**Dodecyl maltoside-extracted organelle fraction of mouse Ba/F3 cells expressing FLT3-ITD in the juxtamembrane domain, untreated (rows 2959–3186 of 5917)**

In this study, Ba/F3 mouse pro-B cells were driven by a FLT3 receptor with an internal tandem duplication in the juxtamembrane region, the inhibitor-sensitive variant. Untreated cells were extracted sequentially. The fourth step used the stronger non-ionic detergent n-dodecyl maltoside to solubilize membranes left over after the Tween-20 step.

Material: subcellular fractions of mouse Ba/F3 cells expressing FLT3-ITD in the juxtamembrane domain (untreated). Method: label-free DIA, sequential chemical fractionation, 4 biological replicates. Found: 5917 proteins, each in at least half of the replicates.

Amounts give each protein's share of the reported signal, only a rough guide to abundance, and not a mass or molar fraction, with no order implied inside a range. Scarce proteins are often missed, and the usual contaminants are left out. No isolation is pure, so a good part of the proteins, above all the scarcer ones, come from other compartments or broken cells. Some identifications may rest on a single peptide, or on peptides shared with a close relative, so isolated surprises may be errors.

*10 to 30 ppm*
{"Gene name": "9430015G10Rik", "Name": "", "Usual location": ""}
{"Gene name": "Abca7", "Name": "ATP-binding cassette sub-family A member 7", "Usual location": "cell membrane and Golgi"}
{"Gene name": "Acbd4", "Name": "", "Usual location": ""}
{"Gene name": "Acp4", "Name": "Testicular acid phosphatase", "Usual location": "membrane"}
{"Gene name": "Actr1b", "Name": "Beta-centractin", "Usual location": "cytoplasm and cytoskeleton"}
{"Gene name": "Acy1", "Name": "Aminoacylase-1", "Usual location": "cytoplasm"}
{"Gene name": "Adck5", "Name": "Uncharacterized aarF domain-containing protein kinase 5", "Usual location": "membrane"}
{"Gene name": "Adipor2", "Name": "Adiponectin receptor protein 2", "Usual location": "cell membrane"}
{"Gene name": "Alad", "Name": "Delta-aminolevulinic acid dehydratase", "Usual location": "cytoplasm and cytosol"}
{"Gene name": "Antxr2", "Name": "Anthrax toxin receptor 2", "Usual location": "membrane"}
{"Gene name": "Aqr", "Name": "RNA helicase aquarius", "Usual location": "nucleus and nucleoplasm"}
{"Gene name": "Arhgap19", "Name": "Rho GTPase-activating protein 19", "Usual location": ""}
{"Gene name": "Arl15", "Name": "ADP-ribosylation factor-like protein 15", "Usual location": ""}
{"Gene name": "Atf6b", "Name": "Cyclic AMP-dependent transcription factor ATF-6 beta", "Usual location": "endoplasmic reticulum and nucleus"}
{"Gene name": "Atp5a1", "Name": "", "Usual location": ""}
{"Gene name": "Atp5pf", "Name": "ATP synthase peripheral stalk subunit F6, mitochondrial", "Usual location": "mitochondrion"}
{"Gene name": "Atp8a1", "Name": "Phospholipid-transporting ATPase IA", "Usual location": "cytoplasmic vesicle and secretory vesicle"}
{"Gene name": "B3gat3", "Name": "Galactosylgalactosylxylosylprotein 3-beta-glucuronosyltransferase 3", "Usual location": "Golgi"}
{"Gene name": "Baz1b", "Name": "Tyrosine-protein kinase BAZ1B", "Usual location": "nucleus"}
{"Gene name": "Blvrb", "Name": "Flavin reductase (NADPH)", "Usual location": "cytoplasm"}
{"Gene name": "Bola2", "Name": "BolA-like protein 2", "Usual location": "cytoplasm and nucleus"}
{"Gene name": "Brd1", "Name": "Bromodomain-containing protein 1", "Usual location": "nucleus and chromosome"}
{"Gene name": "C2cd2l", "Name": "Phospholipid transfer protein C2CD2L", "Usual location": "endoplasmic reticulum and cell membrane"}
{"Gene name": "Cab39", "Name": "Calcium-binding protein 39", "Usual location": "cytoplasm"}
{"Gene name": "Calhm2", "Name": "Calcium homeostasis modulator protein 2", "Usual location": "cell membrane"}
{"Gene name": "Ccdc93", "Name": "Coiled-coil domain-containing protein 93", "Usual location": "early endosome"}
{"Gene name": "Ccnk", "Name": "Cyclin-K", "Usual location": "nucleus"}
{"Gene name": "Ccs", "Name": "Copper chaperone for superoxide dismutase", "Usual location": "cytoplasm"}
{"Gene name": "Cd69", "Name": "Early activation antigen CD69", "Usual location": "cell membrane"}
{"Gene name": "Cdk11b", "Name": "Cyclin-dependent kinase 11B", "Usual location": ""}
{"Gene name": "Cep55", "Name": "Centrosomal protein of 55 kDa", "Usual location": "cytoplasm and cytoskeleton"}
{"Gene name": "Chid1", "Name": "Chitinase domain-containing protein 1", "Usual location": "secreted and lysosome"}
{"Gene name": "Chmp1a", "Name": "Charged multivesicular body protein 1a", "Usual location": "cytoplasm and endosome membrane"}
{"Gene name": "Chordc1", "Name": "Cysteine and histidine-rich domain-containing protein 1", "Usual location": ""}
{"Gene name": "Cirbp", "Name": "Cold-inducible RNA-binding protein", "Usual location": "nucleus and nucleoplasm"}
{"Gene name": "Cks2", "Name": "Cyclin-dependent kinases regulatory subunit 2", "Usual location": ""}
{"Gene name": "Cnot10", "Name": "CCR4-NOT transcription complex subunit 10", "Usual location": "cytoplasm and nucleus"}
{"Gene name": "Cnot3", "Name": "CCR4-NOT transcription complex subunit 3", "Usual location": "nucleus and cytoplasm"}
{"Gene name": "Cog4", "Name": "Conserved oligomeric Golgi complex subunit 4", "Usual location": "cytoplasm and cytosol"}
{"Gene name": "Cog6", "Name": "Conserved oligomeric Golgi complex subunit 6", "Usual location": "Golgi"}
{"Gene name": "Commd10", "Name": "COMM domain-containing protein 10", "Usual location": "cytoplasm and nucleus"}
{"Gene name": "Commd7", "Name": "COMM domain-containing protein 7", "Usual location": "cytoplasmic vesicle"}
{"Gene name": "Commd9", "Name": "COMM domain-containing protein 9", "Usual location": "nucleus and cytoplasmic vesicle"}
{"Gene name": "Cops2", "Name": "COP9 signalosome complex subunit 2", "Usual location": "cytoplasm and nucleus"}
{"Gene name": "Cops3", "Name": "COP9 signalosome complex subunit 3", "Usual location": "cytoplasm and nucleus"}
{"Gene name": "Cops5", "Name": "COP9 signalosome complex subunit 5", "Usual location": "cytoplasm and cytosol"}
{"Gene name": "Cops8", "Name": "COP9 signalosome complex subunit 8", "Usual location": "cytoplasm and nucleus"}
{"Gene name": "Cox19", "Name": "Cytochrome c oxidase assembly protein COX19", "Usual location": "cytoplasm and cytosol"}
{"Gene name": "Crnkl1", "Name": "Crooked neck-like protein 1", "Usual location": "nucleus"}
{"Gene name": "Cryzl1", "Name": "Quinone oxidoreductase-like protein 1", "Usual location": "early endosome"}
{"Gene name": "Csnk1g1", "Name": "Casein kinase I isoform gamma-1", "Usual location": "cytoplasm"}
{"Gene name": "Cstb", "Name": "Cystatin-B", "Usual location": "cytoplasm"}
{"Gene name": "Cstf3", "Name": "Cleavage stimulation factor subunit 3", "Usual location": "nucleus"}
{"Gene name": "Ctbp2", "Name": "C-terminal-binding protein 2", "Usual location": "nucleus and synapse"}
{"Gene name": "Cuedc1", "Name": "CUE domain-containing protein 1", "Usual location": ""}
{"Gene name": "Cul3", "Name": "Cullin-3", "Usual location": "nucleus and Golgi"}
{"Gene name": "Cyb5d2", "Name": "Neuferricin", "Usual location": "secreted"}
{"Gene name": "Ddx31", "Name": "ATP-dependent DNA helicase DDX31", "Usual location": "nucleus and nucleolus"}
{"Gene name": "Dhrsx", "Name": "Polyprenol dehydrogenase", "Usual location": "lipid droplet and secreted"}
{"Gene name": "Dlgap5", "Name": "Disks large-associated protein 5", "Usual location": "nucleus and cytoplasm"}
{"Gene name": "Dnajb14", "Name": "DnaJ homolog subfamily B member 14", "Usual location": "endoplasmic reticulum and nucleus"}
{"Gene name": "Dnm2", "Name": "Dynamin-2", "Usual location": "cytoplasm and cytoskeleton"}
{"Gene name": "Dock2", "Name": "Dedicator of cytokinesis protein 2", "Usual location": "endomembrane system and cytoplasm"}
{"Gene name": "Edem3", "Name": "ER degradation-enhancing alpha-mannosidase-like protein 3", "Usual location": "endoplasmic reticulum"}
{"Gene name": "Efhd2", "Name": "EF-hand domain-containing protein D2", "Usual location": "membrane raft"}
{"Gene name": "Egfl7", "Name": "Epidermal growth factor-like protein 7", "Usual location": "secreted and extracellular space"}
{"Gene name": "Elmo1", "Name": "Engulfment and cell motility protein 1", "Usual location": "cytoplasm and cell membrane"}
{"Gene name": "Emilin1", "Name": "EMILIN-1", "Usual location": "secreted and extracellular space"}
{"Gene name": "Enpp5", "Name": "Ectonucleotide pyrophosphatase/phosphodiesterase family member 5", "Usual location": "secreted and membrane"}
{"Gene name": "Ercc1", "Name": "DNA excision repair protein ERCC-1", "Usual location": "nucleus"}
{"Gene name": "Eri1", "Name": "3'-5' exoribonuclease 1", "Usual location": "cytoplasm and nucleus"}
{"Gene name": "Etnk1", "Name": "Ethanolamine kinase 1", "Usual location": "cytoplasm"}
{"Gene name": "Exosc9", "Name": "Exosome complex component RRP45", "Usual location": "cytoplasm and nucleus"}
{"Gene name": "Fam177a1", "Name": "Protein FAM177A1", "Usual location": ""}
{"Gene name": "Fam98a", "Name": "Protein FAM98A", "Usual location": ""}
{"Gene name": "Far2", "Name": "Fatty acyl-CoA reductase 2", "Usual location": "peroxisome"}
{"Gene name": "Fastkd3", "Name": "FAST kinase domain-containing protein 3, mitochondrial", "Usual location": "mitochondrion"}
{"Gene name": "Fcgr1", "Name": "High affinity immunoglobulin gamma Fc receptor I", "Usual location": "cell membrane"}
{"Gene name": "Fdps", "Name": "Farnesyl pyrophosphate synthase", "Usual location": "cytoplasm"}
{"Gene name": "Flad1", "Name": "FAD synthase", "Usual location": "cytoplasm"}
{"Gene name": "Flvcr1", "Name": "Choline/ethanolamine transporter FLVCR1", "Usual location": "cell membrane and mitochondrion"}
{"Gene name": "Fryl", "Name": "", "Usual location": ""}
{"Gene name": "Galns", "Name": "N-acetylgalactosamine-6-sulfatase", "Usual location": "lysosome"}
{"Gene name": "Gigyf2", "Name": "GRB10-interacting GYF protein 2", "Usual location": ""}
{"Gene name": "Ginm1", "Name": "Glycoprotein integral membrane protein 1", "Usual location": "membrane"}
{"Gene name": "Gps1", "Name": "COP9 signalosome complex subunit 1", "Usual location": "cytoplasm and nucleus"}
{"Gene name": "H2-M3", "Name": "", "Usual location": ""}
{"Gene name": "H2-T23", "Name": "H-2 class I histocompatibility antigen, D-37 alpha chain", "Usual location": "membrane"}
{"Gene name": "H6pd", "Name": "GDH/6PGL endoplasmic bifunctional protein", "Usual location": "endoplasmic reticulum"}
{"Gene name": "Hdgfl2", "Name": "Hepatoma-derived growth factor-related protein 2", "Usual location": "cytoplasm and nucleus"}
{"Gene name": "Heatr1", "Name": "", "Usual location": ""}
{"Gene name": "Hectd1", "Name": "E3 ubiquitin-protein ligase HECTD1", "Usual location": ""}
{"Gene name": "Hemgn", "Name": "Hemogen", "Usual location": "nucleus"}
{"Gene name": "Higd1a", "Name": "HIG1 domain family member 1A, mitochondrial", "Usual location": "mitochondrion"}
{"Gene name": "Iah1", "Name": "Isoamyl acetate-hydrolyzing esterase 1 homolog", "Usual location": ""}
{"Gene name": "Iars", "Name": "", "Usual location": ""}
{"Gene name": "Imp3", "Name": "U3 small nucleolar ribonucleoprotein protein IMP3", "Usual location": "nucleus and nucleolus"}
{"Gene name": "Itgb4", "Name": "Integrin beta-4", "Usual location": "cell membrane and cell junction"}
{"Gene name": "Kdm3b", "Name": "Lysine-specific demethylase 3B", "Usual location": "nucleus"}
{"Gene name": "Lgals8", "Name": "Galectin-8", "Usual location": "cytoplasmic vesicle and cytoplasm"}
{"Gene name": "Lmbrd2", "Name": "G-protein coupled receptor-associated protein LMBRD2", "Usual location": "cell membrane"}
{"Gene name": "Lrrc1", "Name": "Leucine-rich repeat-containing protein 1", "Usual location": "cytoplasm and membrane"}
{"Gene name": "Lsm14a", "Name": "Protein LSM14 homolog A", "Usual location": "cytoplasm and p-body"}
{"Gene name": "Lypla2", "Name": "Acyl-protein thioesterase 2", "Usual location": "cytoplasm"}
{"Gene name": "Lyrm9", "Name": "LYR motif-containing protein 9", "Usual location": ""}
{"Gene name": "Mak16", "Name": "Protein MAK16 homolog", "Usual location": "nucleus and nucleolus"}
{"Gene name": "Mapk8", "Name": "Mitogen-activated protein kinase 8", "Usual location": "cytoplasm and nucleus"}
{"Gene name": "Mboat1", "Name": "Membrane-bound glycerophospholipid O-acyltransferase 1", "Usual location": "endoplasmic reticulum"}
{"Gene name": "Megf8", "Name": "Multiple epidermal growth factor-like domains protein 8", "Usual location": "membrane"}
{"Gene name": "Memo1", "Name": "Protein MEMO1", "Usual location": ""}
{"Gene name": "Milr1", "Name": "Allergin-1", "Usual location": "cell membrane and secreted"}
{"Gene name": "Mlkl", "Name": "Mixed lineage kinase domain-like protein", "Usual location": "cytoplasm and cell membrane"}
{"Gene name": "Mov10", "Name": "Putative helicase MOV-10", "Usual location": "cytoplasm and p-body"}
{"Gene name": "Mterf4", "Name": "Transcription termination factor 4, mitochondrial", "Usual location": "mitochondrion"}
{"Gene name": "Mtfr2", "Name": "Mitochondrial fission regulator 2", "Usual location": "mitochondrion"}
{"Gene name": "Mtg1", "Name": "Mitochondrial ribosome-associated GTPase 1", "Usual location": "mitochondrion"}
{"Gene name": "Myadm", "Name": "Myeloid-associated differentiation marker", "Usual location": "membrane"}
{"Gene name": "Myo9b", "Name": "Unconventional myosin-IXb", "Usual location": "cytoplasm and cell cortex"}
{"Gene name": "Naa15", "Name": "N-alpha-acetyltransferase 15, NatA auxiliary subunit", "Usual location": "cytoplasm and nucleus"}
{"Gene name": "Naa50", "Name": "N-alpha-acetyltransferase 50", "Usual location": "cytoplasm and nucleus"}
{"Gene name": "Nasp", "Name": "Nuclear autoantigenic sperm protein", "Usual location": "cytoplasm and nucleus"}
{"Gene name": "Neu1", "Name": "Sialidase-1", "Usual location": "lysosome and cell membrane"}
{"Gene name": "Nfil3", "Name": "Nuclear factor interleukin-3-regulated protein", "Usual location": "nucleus"}
{"Gene name": "Nhlrc3", "Name": "NHL repeat-containing protein 3", "Usual location": ""}
{"Gene name": "Nisch", "Name": "Nischarin", "Usual location": "cell membrane and cytoplasm"}
{"Gene name": "Nup205", "Name": "", "Usual location": ""}
{"Gene name": "Nxn", "Name": "Nucleoredoxin", "Usual location": "cytoplasm and cytosol"}
{"Gene name": "P2rx1", "Name": "P2X purinoceptor 1", "Usual location": "cell membrane"}
{"Gene name": "P2rx4", "Name": "P2X purinoceptor 4", "Usual location": "cell membrane and lysosome"}
{"Gene name": "Pacsin2", "Name": "Protein kinase C and casein kinase substrate in neurons protein 2", "Usual location": "cytoplasm and cytoskeleton"}
{"Gene name": "Padi2", "Name": "Protein-arginine deiminase type-2", "Usual location": "cytoplasm"}
{"Gene name": "Paip1", "Name": "Polyadenylate-binding protein-interacting protein 1", "Usual location": "cytoplasm"}
{"Gene name": "Paox", "Name": "Peroxisomal N(1)-acetyl-spermine/spermidine oxidase", "Usual location": "peroxisome and cytoplasm"}
{"Gene name": "Parp16", "Name": "Protein mono-ADP-ribosyltransferase PARP16", "Usual location": "endoplasmic reticulum"}
{"Gene name": "Pdcl", "Name": "Phosducin-like protein", "Usual location": "cell projection and cilium"}
{"Gene name": "Pex10", "Name": "Peroxisome biogenesis factor 10", "Usual location": "peroxisome"}
{"Gene name": "Pex13", "Name": "Peroxisomal membrane protein PEX13", "Usual location": "peroxisome"}
{"Gene name": "Pigo", "Name": "GPI ethanolamine phosphate transferase 3, catalytic subunit", "Usual location": "endoplasmic reticulum"}
{"Gene name": "Pla2g16", "Name": "", "Usual location": ""}
{"Gene name": "Plpp6", "Name": "Polyisoprenoid diphosphate/phosphate phosphohydrolase PLPP6", "Usual location": "endoplasmic reticulum and nucleus"}
{"Gene name": "Pofut1", "Name": "GDP-fucose protein O-fucosyltransferase 1", "Usual location": "endoplasmic reticulum"}
{"Gene name": "Poglut1", "Name": "Protein O-glucosyltransferase 1", "Usual location": "endoplasmic reticulum"}
{"Gene name": "Polr2a", "Name": "DNA-directed RNA polymerase II subunit RPB1", "Usual location": "nucleus and cytoplasm"}
{"Gene name": "Polr2h", "Name": "DNA-directed RNA polymerases I, II, and III subunit RPABC3", "Usual location": "nucleus and nucleolus"}
{"Gene name": "Pop1", "Name": "", "Usual location": ""}
{"Gene name": "Ppp1r7", "Name": "Protein phosphatase 1 regulatory subunit 7", "Usual location": "nucleus"}
{"Gene name": "Ppp1r8", "Name": "Nuclear inhibitor of protein phosphatase 1", "Usual location": "nucleus"}
{"Gene name": "Ppp6r3", "Name": "Serine/threonine-protein phosphatase 6 regulatory subunit 3", "Usual location": "cytoplasm and nucleus"}
{"Gene name": "Prmt5", "Name": "Protein arginine N-methyltransferase 5", "Usual location": "cytoplasm and nucleus"}
{"Gene name": "Prpf38a", "Name": "Pre-mRNA-splicing factor 38A", "Usual location": "nucleus"}
{"Gene name": "Prpf4b", "Name": "", "Usual location": ""}
{"Gene name": "Psen2", "Name": "Presenilin-2", "Usual location": "endoplasmic reticulum and Golgi"}
{"Gene name": "Psmb9", "Name": "", "Usual location": ""}
{"Gene name": "Psme2", "Name": "Proteasome activator complex subunit 2", "Usual location": ""}
{"Gene name": "Pusl1", "Name": "tRNA pseudouridine synthase-like 1", "Usual location": ""}
{"Gene name": "Pxmp4", "Name": "Peroxisomal membrane protein 4", "Usual location": "peroxisome"}
{"Gene name": "Rab11fip1", "Name": "Rab11 family-interacting protein 1", "Usual location": "recycling endosome and cytoplasmic vesicle"}
{"Gene name": "Rab2b", "Name": "Ras-related protein Rab-2B", "Usual location": "cell membrane and endoplasmic reticulum"}
{"Gene name": "Rbm22", "Name": "Pre-mRNA-splicing factor RBM22", "Usual location": "nucleus and cytoplasm"}
{"Gene name": "Rbm34", "Name": "RNA-binding protein 34", "Usual location": "nucleus and nucleolus"}
{"Gene name": "Rbm5", "Name": "RNA-binding protein 5", "Usual location": "nucleus"}
{"Gene name": "Reep3", "Name": "Receptor expression-enhancing protein 3", "Usual location": "endoplasmic reticulum"}
{"Gene name": "Rnls", "Name": "Renalase", "Usual location": "secreted"}
{"Gene name": "Rp1", "Name": "Oxygen-regulated protein 1", "Usual location": "cytoplasm and cytoskeleton"}
{"Gene name": "Rps6ka3", "Name": "Ribosomal protein S6 kinase alpha-3", "Usual location": "nucleus and cytoplasm"}
{"Gene name": "Rps7", "Name": "Small ribosomal subunit protein eS7", "Usual location": "cytoplasm and cytoskeleton"}
{"Gene name": "Rragc", "Name": "Ras-related GTP-binding protein C", "Usual location": "cytoplasm and nucleus"}
{"Gene name": "Rrp12", "Name": "RRP12-like protein", "Usual location": "nucleus and nucleolus"}
{"Gene name": "Rufy1", "Name": "RUN and FYVE domain-containing protein 1", "Usual location": "early endosome membrane"}
{"Gene name": "Selenon", "Name": "Selenoprotein N", "Usual location": "endoplasmic reticulum"}
{"Gene name": "Sema4b", "Name": "Semaphorin-4B", "Usual location": "membrane"}
{"Gene name": "Senp3", "Name": "Sentrin-specific protease 3", "Usual location": "nucleus and nucleolus"}
{"Gene name": "Sep-06", "Name": "", "Usual location": ""}
{"Gene name": "Sep-07", "Name": "", "Usual location": ""}
{"Gene name": "Sep-09", "Name": "", "Usual location": ""}
{"Gene name": "Sh3gl1", "Name": "Endophilin-A2", "Usual location": "cytoplasm and early endosome membrane"}
{"Gene name": "Shmt1", "Name": "Serine hydroxymethyltransferase, cytosolic", "Usual location": "cytoplasm"}
{"Gene name": "Sirt5", "Name": "NAD-dependent protein deacylase sirtuin-5, mitochondrial", "Usual location": "mitochondrion and cytoplasm"}
{"Gene name": "Slc25a25", "Name": "Mitochondrial adenyl nucleotide antiporter SLC25A25", "Usual location": "mitochondrion"}
{"Gene name": "Slc29a2", "Name": "Equilibrative nucleoside transporter 2", "Usual location": "apical cell membrane and basolateral cell membrane"}
{"Gene name": "Slc2a8", "Name": "Solute carrier family 2, facilitated glucose transporter member 8", "Usual location": "cell membrane and cytoplasmic vesicle membrane"}
{"Gene name": "Slc43a2", "Name": "Large neutral amino acids transporter small subunit 4", "Usual location": "cell membrane and basolateral cell membrane"}
{"Gene name": "Slc9a6", "Name": "Sodium/hydrogen exchanger 6", "Usual location": "endosome membrane and recycling endosome membrane"}
{"Gene name": "Sltm", "Name": "SAFB-like transcription modulator", "Usual location": "nucleus"}
{"Gene name": "Smarcc2", "Name": "SWI/SNF complex subunit SMARCC2", "Usual location": "nucleus"}
{"Gene name": "Srek1", "Name": "Splicing regulatory glutamine/lysine-rich protein 1", "Usual location": "nucleus"}
{"Gene name": "Ssr2", "Name": "Translocon-associated protein subunit beta", "Usual location": "endoplasmic reticulum"}
{"Gene name": "St3gal1", "Name": "CMP-N-acetylneuraminate-beta-galactosamide-alpha-2,3-sialyltransferase 1", "Usual location": "Golgi and secreted"}
{"Gene name": "Stam2", "Name": "Signal transducing adapter molecule 2", "Usual location": "cytoplasm and early endosome membrane"}
{"Gene name": "Stard7", "Name": "StAR-related lipid transfer protein 7, mitochondrial", "Usual location": "mitochondrion"}
{"Gene name": "Stk4", "Name": "Serine/threonine-protein kinase 4", "Usual location": "cytoplasm and nucleus"}
{"Gene name": "Stxbp5", "Name": "Syntaxin-binding protein 5", "Usual location": "cytoplasm and cell membrane"}
{"Gene name": "Sumo2", "Name": "Small ubiquitin-related modifier 2", "Usual location": "nucleus and pml body"}
{"Gene name": "Surf6", "Name": "Surfeit locus protein 6", "Usual location": "nucleus and nucleoplasm"}
{"Gene name": "Swap70", "Name": "Switch-associated protein 70", "Usual location": "cytoplasm and cell membrane"}
{"Gene name": "Tars", "Name": "", "Usual location": ""}
{"Gene name": "Tbc1d5", "Name": "TBC1 domain family member 5", "Usual location": "endosome membrane and cytoplasmic vesicle"}
{"Gene name": "Tfg", "Name": "", "Usual location": ""}
{"Gene name": "Tfip11", "Name": "Tuftelin-interacting protein 11", "Usual location": "cytoplasm and nucleus"}
{"Gene name": "Thoc1", "Name": "THO complex subunit 1", "Usual location": "nucleus and nucleoplasm"}
{"Gene name": "Tmem120a", "Name": "Transmembrane protein 120A", "Usual location": "cell membrane and nucleus"}
{"Gene name": "Tmem126b", "Name": "Complex I assembly factor TMEM126B, mitochondrial", "Usual location": "mitochondrion"}
{"Gene name": "Tmem129", "Name": "E3 ubiquitin-protein ligase TM129", "Usual location": "endoplasmic reticulum"}
{"Gene name": "Tmem41a", "Name": "Transmembrane protein 41A", "Usual location": "membrane"}
{"Gene name": "Tmod3", "Name": "Tropomodulin-3", "Usual location": "cytoplasm and cytoskeleton"}
{"Gene name": "Tmtc3", "Name": "Protein O-mannosyl-transferase TMTC3", "Usual location": "membrane and endoplasmic reticulum"}
{"Gene name": "Tnpo3", "Name": "Transportin-3", "Usual location": "nucleus and cytoplasm"}
{"Gene name": "Top2b", "Name": "DNA topoisomerase 2-beta", "Usual location": "nucleus and nucleolus"}
{"Gene name": "Tor1b", "Name": "Torsin-1B", "Usual location": "endoplasmic reticulum and nucleus"}
{"Gene name": "Tpx2", "Name": "Targeting protein for Xklp2", "Usual location": "nucleus and cytoplasm"}
{"Gene name": "Trappc8", "Name": "", "Usual location": ""}
{"Gene name": "Ttc19", "Name": "Tetratricopeptide repeat protein 19, mitochondrial", "Usual location": "mitochondrion"}
{"Gene name": "Uba2", "Name": "SUMO-activating enzyme subunit 2", "Usual location": "cytoplasm and nucleus"}
{"Gene name": "Urod", "Name": "Uroporphyrinogen decarboxylase", "Usual location": "cytoplasm and cytosol"}
{"Gene name": "Usp5", "Name": "Ubiquitin carboxyl-terminal hydrolase 5", "Usual location": "cytoplasm and stress granule"}
{"Gene name": "Vac14", "Name": "Protein VAC14 homolog", "Usual location": "endosome membrane and microsome membrane"}
{"Gene name": "Vezf1", "Name": "", "Usual location": ""}
{"Gene name": "Vps35l", "Name": "VPS35 endosomal protein-sorting factor-like", "Usual location": "membrane and endosome"}
{"Gene name": "Vps52", "Name": "Vacuolar protein sorting-associated protein 52 homolog", "Usual location": "Golgi and endosome membrane"}
{"Gene name": "Vrk3", "Name": "Serine/threonine-protein kinase VRK3", "Usual location": "nucleus and cytoplasm"}
{"Gene name": "Wdhd1", "Name": "WD repeat and HMG-box DNA-binding protein 1", "Usual location": "nucleus and nucleoplasm"}
{"Gene name": "Wdr91", "Name": "WD repeat-containing protein 91", "Usual location": "early endosome membrane and late endosome membrane"}
{"Gene name": "Wfs1", "Name": "Wolframin", "Usual location": "endoplasmic reticulum and cytoplasmic vesicle"}
{"Gene name": "Xpot", "Name": "Exportin-T", "Usual location": "nucleus and cytoplasm"}
{"Gene name": "Yars", "Name": "", "Usual location": ""}
{"Gene name": "Yif1a", "Name": "Protein YIF1A", "Usual location": "endoplasmic reticulum and Golgi"}
{"Gene name": "Ythdf3", "Name": "YTH domain-containing family protein 3", "Usual location": "cytoplasm and cytosol"}
{"Gene name": "Zc3h14", "Name": "Zinc finger CCCH domain-containing protein 14", "Usual location": "nucleus"}